pdhB – Pyruvate dehydrogenase E1 component subunit beta in Bacillus subtilis [P21882]

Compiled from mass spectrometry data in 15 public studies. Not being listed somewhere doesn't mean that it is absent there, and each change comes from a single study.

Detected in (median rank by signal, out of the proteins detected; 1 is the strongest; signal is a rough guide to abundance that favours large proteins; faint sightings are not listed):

- spores [#24 of 1500 (2 studies, 16 to 31)]
- pellicle biofilm [#40 of 2500 (1 study)]
- cultured cells [#43 of 1600 (9 studies, middle half 29 to 63)]
- spores and germinating cells [#60 of 1500 (1 study)]

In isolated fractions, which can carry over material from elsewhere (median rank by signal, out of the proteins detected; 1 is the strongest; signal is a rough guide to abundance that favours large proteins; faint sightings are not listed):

- cultured cells, culture medium [#8 of 120 (1 study)]
- cultured cells, soluble fraction [#32 of 1700 (1 study)]
- cultured cells, cytosol [#38 of 930 (2 studies, 35 to 42)]

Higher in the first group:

- Bacillus subtilis 168 cells grown in LB | ymcA deletion vs wild type, late exponential phase | 1.7-fold (n=4)

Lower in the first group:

- Bacillus subtilis PY79 cells with clean deletion of rsbRA-rsbS and all other stressosome components | 3% ethanol (60 min) vs untreated, in stressosome deletion strain | 1.6-fold (n=3)
- Bacillus subtilis 168 cells grown in LB | transition phase vs late exponential phase, wild type | 1.8-fold (n=4)
- Bacillus subtilis 168 cells grown in LB | transition phase vs late exponential phase, ymcA deletion | 2-fold (n=4)
- Bacillus subtilis 168 cells grown in LB | transition phase vs late exponential phase, (p)ppGpp0 mutant | 1.7-fold (n=4)